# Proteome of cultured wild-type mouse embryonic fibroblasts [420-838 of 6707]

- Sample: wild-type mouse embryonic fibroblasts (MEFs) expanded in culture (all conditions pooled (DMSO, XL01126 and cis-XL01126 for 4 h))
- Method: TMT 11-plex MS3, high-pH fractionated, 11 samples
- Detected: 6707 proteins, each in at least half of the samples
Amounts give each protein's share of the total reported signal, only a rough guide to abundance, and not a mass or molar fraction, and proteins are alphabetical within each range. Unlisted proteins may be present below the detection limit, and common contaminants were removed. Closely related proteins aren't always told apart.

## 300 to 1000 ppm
- Aacs – Acetoacetyl-CoA synthetase
- Acaca – Acetyl-CoA carboxylase 1
- Acadvl – Very long-chain specific acyl-CoA dehydrogenase, mitochondrial
- Acat1 – Acetyl-CoA acetyltransferase, mitochondrial
- Acbd3 – Golgi resident protein GCP60
- Acin1 – Apoptotic chromatin condensation inducer in the nucleus
- Acot7 – Cytosolic acyl coenzyme A thioester hydrolase
- Actg1 – Actin, cytoplasmic 2
- Actr2 – Actin-related protein 2
- Ahcy – Adenosylhomocysteinase
- Aifm1 – Apoptosis-inducing factor 1, mitochondrial
- Ak1 – Adenylate kinase isoenzyme 1
- Akap12 – A-kinase anchor protein 12
- Aldh2 – Aldehyde dehydrogenase, mitochondrial
- Anxa4 – Annexin A4
- Ap2m1 – AP-2 complex subunit mu
- Ap3d1 – AP-3 complex subunit delta-1
- Arhgap1 – Rho GTPase-activating protein 1
- Arhgef2 – Rho guanine nucleotide exchange factor 2
- Arl6ip5 – PRA1 family protein 3
- Arl8a – ADP-ribosylation factor-like protein 8A
- Arpc1b – Actin-related protein 2/3 complex subunit 1B
- Arpc2 – Actin-related protein 2/3 complex subunit 2
- Arpc4 – Actin-related protein 2/3 complex subunit 4
- Asah1 – Acid ceramidase
- Asph – Aspartyl/asparaginyl beta-hydroxylase
- Atl3 – Atlastin-3
- Atp6v1a – V-type proton ATPase catalytic subunit A
- Atp6v1b2 – V-type proton ATPase subunit B, brain isoform
- Bzw1 – eIF5-mimic protein 2
- Calm3/Calm2/Calm1 – Calmodulin-3
- Caprin1 – Caprin-1
- Capza2 – F-actin-capping protein subunit alpha-2
- Capzb – F-actin-capping protein subunit beta
- Cars1 – Cysteine--tRNA ligase, cytoplasmic
- Cavin2 – Caveolae-associated protein 2
- Clic4 – Chloride intracellular channel protein 4
- Cmpk1 – UMP-CMP kinase
- Cndp2 – Cytosolic non-specific dipeptidase
- Cnot1 – CCR4-NOT transcription complex subunit 1
- Col11a1 – Collagen alpha-1(XI) chain
- Col3a1 – Collagen alpha-1(III) chain
- Colgalt1 – Procollagen galactosyltransferase 1
- Crtap – Cartilage-associated protein
- Csde1 – Cold shock domain-containing protein E1
- Cse1l – Exportin-2
- Cthrc1 – Collagen triple helix repeat-containing protein 1
- Ctnnb1 – Catenin beta-1
- Cyb5r3 – NADH-cytochrome b5 reductase 3
- Cyfip1 – Cytoplasmic FMR1-interacting protein 1
- Dars1 – Aspartate--tRNA ligase, cytoplasmic
- Ddah1 – N(G),N(G)-dimethylarginine dimethylaminohydrolase 1
- Ddb1 – DNA damage-binding protein 1
- Ddx5 – Probable ATP-dependent RNA helicase DDX5
- Dhx15 – ATP-dependent RNA helicase DHX15
- Dnaja2 – DnaJ homolog subfamily A member 2
- Dnajb4 – DnaJ homolog subfamily B member 4
- Dnm1l – Dynamin-1-like protein
- Dock7 – Dedicator of cytokinesis protein 7
- Dst – Dystonin
- Dync1i2 – Cytoplasmic dynein 1 intermediate chain 2
- Dync1li2 – Cytoplasmic dynein 1 light intermediate chain 2
- Dysf – Dysferlin
- Ecpas – Proteasome adapter and scaffold protein ECM29
- Eftud2 – 116 kDa U5 small nuclear ribonucleoprotein component
- Eif2s2 – Eukaryotic translation initiation factor 2 subunit 2
- Eif2s3x/Eif2s3y – Eukaryotic translation initiation factor 2 subunit 3, X-linked
- Eif3b – Eukaryotic translation initiation factor 3 subunit B
- Eif3d – Eukaryotic translation initiation factor 3 subunit D
- Eif3j1/Eif3j2 – Eukaryotic translation initiation factor 3 subunit J-A
- Eif4a3 – Eukaryotic initiation factor 4A-III
- Eif4g2 – Eukaryotic translation initiation factor 4 gamma 2
- Eif4g3 – Eukaryotic translation initiation factor 4 gamma 3
- Epha2 – Ephrin type-A receptor 2
- Esyt2 – Extended synaptotagmin-2
- Etf1 – Eukaryotic peptide chain release factor subunit 1
- Fam114a1 – Protein Noxp20
- Farsb – Phenylalanine--tRNA ligase beta subunit
- Fbn1 – Fibrillin-1
- Fhl1 – Four and a half LIM domains protein 1
- Fkbp7 – Peptidyl-prolyl cis-trans isomerase FKBP7
- Flii – Protein flightless-1 homolog
- Flot1 – Flotillin-1
- Gaa – Lysosomal alpha-glucosidase
- Galk1 – Galactokinase
- Gdi1 – Rab GDP dissociation inhibitor alpha
- Glg1 – Golgi apparatus protein 1
- Glod4 – Glyoxalase domain-containing protein 4
- Gmps – GMP synthase [glutamine-hydrolyzing]
- Golga3 – Golgin subfamily A member 3
- Gorasp2 – Golgi reassembly-stacking protein 2
- Gpc4 – Glypican-4
- Gspt1 – Eukaryotic peptide chain release factor GTP-binding subunit ERF3A
- Gss – Glutathione synthetase
- Gstm2 – Glutathione S-transferase Mu 2
- Gsto1 – Glutathione S-transferase omega-1
- Gstp1/Gstp2 – Glutathione S-transferase P 1
- Hars1 – Histidine--tRNA ligase, cytoplasmic
- Hdgf – Hepatoma-derived growth factor
- Hectd1 – E3 ubiquitin-protein ligase HECTD1
- Hk1 – Hexokinase-1
- Hnrnpa0 – Heterogeneous nuclear ribonucleoprotein A0
- Hnrnpd – Heterogeneous nuclear ribonucleoprotein D0
- Hnrnph1 – Heterogeneous nuclear ribonucleoprotein H
- Hnrnpl – Heterogeneous nuclear ribonucleoprotein L
- Hsd17b12 – Very-long-chain 3-oxoacyl-CoA reductase
- Hsd17b4 – Peroxisomal multifunctional enzyme type 2
- Hspa2 – Heat shock-related 70 kDa protein 2
- Huwe1 – E3 ubiquitin-protein ligase HUWE1
- Idh2 – Isocitrate dehydrogenase [NADP], mitochondrial
- Idh3a – Isocitrate dehydrogenase [NAD] subunit alpha, mitochondrial
- Igf2bp3 – Insulin-like growth factor 2 mRNA-binding protein 3
- Inf2 – Inverted formin-2
- Ipo7 – Importin-7
- Itga5 – Integrin alpha-5
- Itpr3 – Inositol 1,4,5-trisphosphate-gated calcium channel ITPR3
- Jup – Junction plakoglobin
- Kars1 – Lysine--tRNA ligase
- Khdrbs1 – KH domain-containing, RNA-binding, signal transduction-associated protein 1
- Lasp1 – LIM and SH3 domain protein 1
- Lima1 – LIM domain and actin-binding protein 1
- Lims1 – LIM and senescent cell antigen-like-containing domain protein 1
- Lman1 – Protein ERGIC-53
- Lmod1 – Leiomodin-1
- Lpp – Lipoma-preferred partner homolog
- Lrrfip1 – Leucine-rich repeat flightless-interacting protein 1
- Macroh2a1 – Core histone macro-H2A.1
- Maoa – Amine oxidase [flavin-containing] A
- Map2k1 – Dual specificity mitogen-activated protein kinase kinase 1
- Map7d1 – MAP7 domain-containing protein 1
- Mapre1 – Microtubule-associated protein RP/EB family member 1
- Marcks – Myristoylated alanine-rich C-kinase substrate
- Mars1 – Methionine--tRNA ligase, cytoplasmic
- Matr3 – Matrin-3
- Mcam – Cell surface glycoprotein MUC18
- Mprip – Myosin phosphatase Rho-interacting protein
- Mrc2 – C-type mannose receptor 2
- Mtap – S-methyl-5'-thioadenosine phosphorylase
- Mtpn – Myotrophin
- Myo1e – Unconventional myosin-Ie
- Myo7a – Unconventional myosin-VIIa
- Myo9b – Unconventional myosin-IXb
- Nap1l1 – Nucleosome assembly protein 1-like 1
- Nap1l4 – Nucleosome assembly protein 1-like 4
- Nckap1 – Nck-associated protein 1
- Ndufs1 – NADH-ubiquinone oxidoreductase 75 kDa subunit, mitochondrial
- Nmt1 – Glycylpeptide N-tetradecanoyltransferase 1
- Nop56 – Nucleolar protein 56
- Nsf – Vesicle-fusing ATPase
- Nsun2 – RNA cytosine C(5)-methyltransferase NSUN2
- Nucb1 – Nucleobindin-1
- Nucb2 – Nucleobindin-2
- Otub1 – Ubiquitin thioesterase OTUB1
- P3h1 – Prolyl 3-hydroxylase 1
- Parva – Alpha-parvin
- Pcbp2 – Poly(rC)-binding protein 2
- Pcna – Proliferating cell nuclear antigen
- Pds5b – Sister chromatid cohesion protein PDS5 homolog B
- Pfkp – ATP-dependent 6-phosphofructokinase, platelet type
- Phldb2 – Pleckstrin homology-like domain family B member 2
- Picalm – Phosphatidylinositol-binding clathrin assembly protein
- Pitpna – Phosphatidylinositol transfer protein alpha isoform
- Pitrm1 – Presequence protease, mitochondrial
- Pla2g4a – Cytosolic phospholipase A2
- Plaa – Phospholipase A-2-activating protein
- Plxnb2 – Plexin-B2
- Pnp – Purine nucleoside phosphorylase
- Por – NADPH--cytochrome P450 reductase
- Ppfibp1 – Liprin-beta-1
- Ppic – Peptidyl-prolyl cis-trans isomerase C
- Ppid – Peptidyl-prolyl cis-trans isomerase D
- Ppp1ca – Serine/threonine-protein phosphatase PP1-alpha catalytic subunit
- Prdx3 – Thioredoxin-dependent peroxide reductase, mitochondrial
- Prdx6 – Peroxiredoxin-6
- Prkar1a – cAMP-dependent protein kinase type I-alpha regulatory subunit
- Prrc2c – Protein PRRC2C
- Psma2 – Proteasome subunit alpha type-2
- Psma4 – Proteasome subunit alpha type-4
- Psma7 – Proteasome subunit alpha type-7
- Psmb3 – Proteasome subunit beta type-3
- Psmc1 – 26S proteasome regulatory subunit 4
- Psmc6 – 26S proteasome regulatory subunit 10B
- Psmd12 – 26S proteasome non-ATPase regulatory subunit 12
- Psmd13 – 26S proteasome non-ATPase regulatory subunit 13
- Psme1 – Proteasome activator complex subunit 1
- Ptpn11 – Tyrosine-protein phosphatase non-receptor type 11
- Qars1 – Glutamine--tRNA ligase
- Rab11b – Ras-related protein Rab-11B
- Rab1a – Ras-related protein Rab-1A
- Rab1b – Ras-related protein Rab-1B
- Rab2a – Ras-related protein Rab-2A
- Rab5c – Ras-related protein Rab-5C
- Rai14 – Ankycorbin
- Rangap1 – Ran GTPase-activating protein 1
- Rap1b – Ras-related protein Rap-1b
- Rap1gds1 – Rap1 GTPase-GDP dissociation stimulator 1
- Rbmxl1 – RNA binding motif protein, X-linked-like-1
- Rcn1 – Reticulocalbin-1
- Rcn2 – Reticulocalbin-2
- Rdx – Radixin
- Rpl10/Rpl10l – Large ribosomal subunit protein uL16
- Rpl11 – Large ribosomal subunit protein uL5
- Rpl18 – Large ribosomal subunit protein eL18
- Rpl19 – Large ribosomal subunit protein eL19
- Rpl28 – Large ribosomal subunit protein eL28
- Rpl30 – Large ribosomal subunit protein eL30
- Rps15a – Small ribosomal subunit protein uS8
- Rps19 – Small ribosomal subunit protein eS19
- Rps23 – Small ribosomal subunit protein uS12
- Rps6 – Small ribosomal subunit protein eS6
- Rsl1d1 – Ribosomal L1 domain-containing protein 1
- Rsu1 – Ras suppressor protein 1
- Rtcb – RNA-splicing ligase RtcB homolog
- Rtn4 – Reticulon-4
- Ruvbl1 – RuvB-like 1
- Sacm1l – Phosphatidylinositol-3-phosphatase SAC1
- Sec23ip – SEC23-interacting protein
- Septin9 – Septin-9
- Set – Protein SET
- Sf3b1 – Splicing factor 3B subunit 1
- Sf3b3 – Splicing factor 3B subunit 3
- Sh3gl1 – Endophilin-A2
- Slc25a24 – Mitochondrial adenyl nucleotide antiporter SLC25A24
- Slc25a3 – Solute carrier family 25 member 3
- Slc25a5 – ADP/ATP translocase 2
- Slit2 – Slit homolog 2 protein
- Slmap – Sarcolemmal membrane-associated protein
- Smc2 – Structural maintenance of chromosomes protein 2
- Snap29 – Synaptosomal-associated protein 29
- Snx2 – Sorting nexin-2
- Snx6 – Sorting nexin-6
- Snx9 – Sorting nexin-9
- Sod1 – Superoxide dismutase [Cu-Zn]
- Sorbs1 – Sorbin and SH3 domain-containing protein 1
- Srp68 – Signal recognition particle subunit SRP68
- Srpra – Signal recognition particle receptor subunit alpha
- St13 – Hsc70-interacting protein
- Stmn1 – Stathmin
- Surf4 – Surfeit locus protein 4
- Swap70 – Switch-associated protein 70
- Tardbp – TAR DNA-binding protein 43
- Tes – Testin
- Tfrc – Transferrin receptor protein 1
- Tgm2 – Protein-glutamine gamma-glutamyltransferase 2
- Thrap3 – Thyroid hormone receptor-associated protein 3
- Timm44 – Mitochondrial import inner membrane translocase subunit TIM44
- Tjp2 – Tight junction protein 2
- Tln2 – Talin-2
- Tmsb4x – Thymosin beta-4
- Tnks1bp1 – 182 kDa tankyrase-1-binding protein
- Tnpo1 – Transportin-1
- Top2b – DNA topoisomerase 2-beta
- Trap1 – Heat shock protein 75 kDa, mitochondrial
- Tubb2b – Tubulin beta-2B chain
- Tubb3 – Tubulin beta-3 chain
- Twf1 – Twinfilin-1
- U2af2 – Splicing factor U2AF 65 kDa subunit
- Uba6 – Ubiquitin-like modifier-activating enzyme 6
- Ube2m – NEDD8-conjugating enzyme Ubc12
- Ugp2 – UTP--glucose-1-phosphate uridylyltransferase
- Upf1 – Regulator of nonsense transcripts 1
- Uqcrc2 – Cytochrome b-c1 complex subunit 2, mitochondrial
- Uso1 – General vesicular transport factor p115
- Usp14 – Ubiquitin carboxyl-terminal hydrolase 14
- Vwa5a – von Willebrand factor A domain-containing protein 5A
- Wars1 – Tryptophan--tRNA ligase, cytoplasmic
- Xpnpep1 – Xaa-Pro aminopeptidase 1
- Ywhag – 14-3-3 protein gamma

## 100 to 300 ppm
- Abcf1 – ATP-binding cassette sub-family F member 1
- Anp32a – Acidic leucine-rich nuclear phosphoprotein 32 family member A
- Ap3b1 – AP-3 complex subunit beta-1
- Arhgef1 – Rho guanine nucleotide exchange factor 1
- Atp5po – ATP synthase peripheral stalk subunit OSCP, mitochondrial
- Bag3 – BAG family molecular chaperone regulator 3
- Bgn – Biglycan
- Birc6 – Dual E2 ubiquitin-conjugating enzyme/E3 ubiquitin-protein ligase BIRC6
- Blmh – Bleomycin hydrolase
- Camk2d – Calcium/calmodulin-dependent protein kinase type II subunit delta
- Capg – Macrophage-capping protein
- Cat – Catalase
- Cd44 – CD44 antigen
- Cdc37 – Hsp90 co-chaperone Cdc37
- Cdc42 – Cell division control protein 42 homolog
- Cdc42bpb – Serine/threonine-protein kinase MRCK beta
- Chd4 – Chromodomain-helicase-DNA-binding protein 4
- Clasp1 – CLIP-associating protein 1
- Col2a1 – Collagen alpha-1(II) chain
- Cops2 – COP9 signalosome complex subunit 2
- Cops4 – COP9 signalosome complex subunit 4
- Coro1c – Coronin-1C
- Crk – Adapter molecule crk
- Cryab – Alpha-crystallin B chain
- Csnk2a1 – Casein kinase II subunit alpha
- Ctps1 – CTP synthase 1
- Cul4b – Cullin-4B
- Dmd – Dystrophin
- Dnajc10 – DnaJ homolog subfamily C member 10
- Dnm2 – Dynamin-2
- Drg2 – Developmentally-regulated GTP-binding protein 2
- Dync1li1 – Cytoplasmic dynein 1 light intermediate chain 1
- Edf1 – Endothelial differentiation-related factor 1
- Eef1d – Elongation factor 1-delta
- Eif1ax – Eukaryotic translation initiation factor 1A, X-chromosomal
- Eif2a – Eukaryotic translation initiation factor 2A
- Eif3h – Eukaryotic translation initiation factor 3 subunit H
- Eif3l – Eukaryotic translation initiation factor 3 subunit L
- Emc1 – ER membrane protein complex subunit 1
- Erc1 – ELKS/Rab6-interacting/CAST family member 1
- Fabp5 – Fatty acid-binding protein 5
- Fbl – rRNA 2'-O-methyltransferase fibrillarin
- Fmr1 – Fragile X messenger ribonucleoprotein 1
- Fxr1 – RNA-binding protein FXR1
- G3bp1 – Ras GTPase-activating protein-binding protein 1
- G6pdx – Glucose-6-phosphate 1-dehydrogenase X
- Gnai2 – Guanine nucleotide-binding protein G(i) subunit alpha-2
- Gnas – Guanine nucleotide-binding protein G(s) subunit alpha isoforms short
- Gns – N-acetylglucosamine-6-sulfatase
- Got1 – Aspartate aminotransferase, cytoplasmic
- H1-0 – Histone H1.0
- Hook3 – Protein Hook homolog 3
- Hprt1 – Hypoxanthine-guanine phosphoribosyltransferase
- Hspe1 – 10 kDa heat shock protein, mitochondrial
- Idi1 – Isopentenyl-diphosphate Delta-isomerase 1
- Ipo4 – Importin-4
- Ipo9 – Importin-9
- Itgb5 – Integrin beta-5
- Khsrp – Far upstream element-binding protein 2
- Klc1 – Kinesin light chain 1
- Lonp1 – Lon protease homolog, mitochondrial
- Map1a – Microtubule-associated protein 1A
- Mcm3 – DNA replication licensing factor MCM3
- Mcm7 – DNA replication licensing factor MCM7
- Myo1d – Unconventional myosin-Id
- Naa50 – N-alpha-acetyltransferase 50
- Nae1 – NEDD8-activating enzyme E1 regulatory subunit
- Nans – N-acetylneuraminate-9-phosphate synthase
- Nid1 – Nidogen-1
- Nrbp1 – Nuclear receptor-binding protein
- Nrdc – Nardilysin
- Nudc – Nuclear migration protein nudC
- Nup155 – Nuclear pore complex protein Nup155
- Ola1 – Obg-like ATPase 1
- Osbp – Oxysterol-binding protein 1
- P3h3 – Prolyl 3-hydroxylase 3
- Pak2 – Serine/threonine-protein kinase PAK 2
- Papss2 – Bifunctional 3'-phosphoadenosine 5'-phosphosulfate synthase 2
- Parp3 – Protein mono-ADP-ribosyltransferase PARP3
- Pck2 – Phosphoenolpyruvate carboxykinase [GTP], mitochondrial
- Pcyox1 – Prenylcysteine oxidase 1
- Pdhb – Pyruvate dehydrogenase E1 component subunit beta, mitochondrial
- Pdia5 – Protein disulfide-isomerase A5
- Pdlim7 – PDZ and LIM domain protein 7
- Pfdn2 – Prefoldin subunit 2
- Pfn2 – Profilin-2
- Pgm1 – Phosphoglucomutase-1
- Phb1 – Prohibitin 1
- Phb2 – Prohibitin-2
- Plcd1 – 1-phosphatidylinositol 4,5-bisphosphate phosphodiesterase delta-1
- Plin3 – Perilipin-3
- Ppm1g – Protein phosphatase 1G
- Prdx4 – Peroxiredoxin-4
- Prkca – Protein kinase C alpha type
- Psma3 – Proteasome subunit alpha type-3
- Psmb1 – Proteasome subunit beta type-1
- Psmb4 – Proteasome subunit beta type-4
- Psmd14 – 26S proteasome non-ATPase regulatory subunit 14
- Psmd4 – 26S proteasome non-ATPase regulatory subunit 4
- Psmd5 – 26S proteasome non-ATPase regulatory subunit 5
- Psmd7 – 26S proteasome non-ATPase regulatory subunit 7
- Rab10 – Ras-related protein Rab-10
- Rab18 – Ras-related protein Rab-18
- Rab7a – Ras-related protein Rab-7a
- Rad23b – UV excision repair protein RAD23 homolog B
- Ran/Rasl2-9 – GTP-binding nuclear protein Ran
- Rbbp7 – Histone-binding protein RBBP7
- Rcn3 – Reticulocalbin-3
- Rheb – GTP-binding protein Rheb
- Rhoa – Transforming protein RhoA
- Rpl14 – Large ribosomal subunit protein eL14
- Rpl26 – Large ribosomal subunit protein uL24
- Rpl35a – Large ribosomal subunit protein eL33
- Rps14 – Small ribosomal subunit protein uS11
- Rps5 – Small ribosomal subunit protein uS7
- RTRAF – RNA transcription, translation and transport factor protein
- Samhd1 – Deoxynucleoside triphosphate triphosphohydrolase SAMHD1
- Sass6 – Spindle assembly abnormal protein 6 homolog
- Sec22b – Vesicle-trafficking protein SEC22b
- Sec23a – Protein transport protein Sec23A
- Serpinb1a – Leukocyte elastase inhibitor A
- Sgpl1 – Sphingosine-1-phosphate lyase 1
- Sh3bgrl – Adapter Sh3bgrl
- Sh3glb1 – Endophilin-B1
- Slc25a12 – Electrogenic aspartate/glutamate antiporter SLC25A12, mitochondrial
- Slc3a2 – Amino acid transporter heavy chain SLC3A2
- Slk – STE20-like serine/threonine-protein kinase
- Smc1a – Structural maintenance of chromosomes protein 1A
- Smc3 – Structural maintenance of chromosomes protein 3
- Smc4 – Structural maintenance of chromosomes protein 4
- Sparc – SPARC
- Srp54 – Signal recognition particle subunit SRP54
- Srrt – Serrate RNA effector molecule homolog
- Ssr1 – Translocon-associated protein subunit alpha
- Sugt1 – Protein SGT1 homolog
- Thop1 – Thimet oligopeptidase
- Tmod3 – Tropomodulin-3
- Top1 – DNA topoisomerase 1
- Trip12 – E3 ubiquitin-protein ligase TRIP12
- Txnrd1 – Thioredoxin reductase 1, cytoplasmic
- Uba2 – SUMO-activating enzyme subunit 2
- Uchl1 – Ubiquitin carboxyl-terminal hydrolase isozyme L1
- Ugdh – UDP-glucose 6-dehydrogenase
- Unc45a – Protein unc-45 homolog A
- Usp15 – Ubiquitin carboxyl-terminal hydrolase 15
- Usp47 – Ubiquitin carboxyl-terminal hydrolase 47
- Vapa – Vesicle-associated membrane protein-associated protein A
- Vat1 – Synaptic vesicle membrane protein VAT-1 homolog
- Vbp1 – Prefoldin subunit 3
- Vps29 – Vacuolar protein sorting-associated protein 29
- Ywhah – 14-3-3 protein eta